Title: At5g20940 beta-glucosidase, Arabidopsis thaliana [Q8RWM4]

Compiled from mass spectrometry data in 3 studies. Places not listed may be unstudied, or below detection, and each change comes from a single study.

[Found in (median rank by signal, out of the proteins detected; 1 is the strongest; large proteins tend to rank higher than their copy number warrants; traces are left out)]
• seed: rank 2100 of 7800 (1 study)
• dry seed: rank 1700 of 2800 (1 study)

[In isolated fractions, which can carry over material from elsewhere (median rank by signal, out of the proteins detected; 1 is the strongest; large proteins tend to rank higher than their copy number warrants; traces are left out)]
• seed, polysomes: rank 1000 of 5300 (1 study)

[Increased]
• Cvi-0 vs Col-0, imbibed seeds, polysomal fraction, in seeds of Arabidopsis thaliana accession Cvi-0 vs seeds of Arabidopsis thaliana accession Col-0: 4.6x (n=3)

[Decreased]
• imbibed (48 h) vs after-ripened seeds, monosomal fraction, in seeds of Arabidopsis thaliana accession Col-0: 3.8x (n=3)
• imbibed (48 h) vs freshly harvested seeds, polysomal fraction, in seeds of Arabidopsis thaliana accession Col-0: 12x (n=3)
• imbibed (48 h) vs after-ripened seeds, monosomal fraction, in seeds of Arabidopsis thaliana accession Cvi-0: 2.4x (n=3)